## Eukaryotic initiation factor 4A-III (EIF4A3), Bos taurus

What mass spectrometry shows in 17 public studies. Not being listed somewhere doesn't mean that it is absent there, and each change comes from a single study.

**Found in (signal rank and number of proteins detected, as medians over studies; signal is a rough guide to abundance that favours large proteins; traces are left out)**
peripheral blood lymphocytes: #250 of 1900 (1 study)
cumulus cells: #280 of 2100 (1 study)
myoblasts: #430 of 4800 (1 study)
MDBK cells (Bos taurus with Caprine alphaherpesvirus 1): #440 of 3100 (1 study)
MDBK cells: #490 of 3100 (1 study)
blastocyst: #410 of 2200 (2 studies, 320 to 500)
rumen epithelium: #500 of 3000 (1 study)
arcuate nucleus: #800 of 4300 (1 study)
anterior pituitary: #750 of 3800 (1 study)
testis: #970 of 4400 (1 study)
kidney: #1300 of 5200 (1 study)
granulosa cells: #1200 of 4100 (1 study)
soft palate epithelial cells (Bos taurus with Foot-and-mouth disease virus): #1000 of 2400 (1 study)
milk somatic cells: #960 of 1500 (1 study)
submandibular gland: #1700 of 3100 (1 study)

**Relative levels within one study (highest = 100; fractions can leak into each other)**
blastocyst 100, 8-12 cell embryo 8, 4-6 cell embryo 7

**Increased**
pools of 4 in vivo-developed embryos from Holstein donor cows; blastocyst vs 8-12 cell stage: 10x (n=4)

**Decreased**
corpus luteum of German Fleckvieh dairy cows; estrous cycle day 8-12 vs day 5-7: 1.6x (n=8)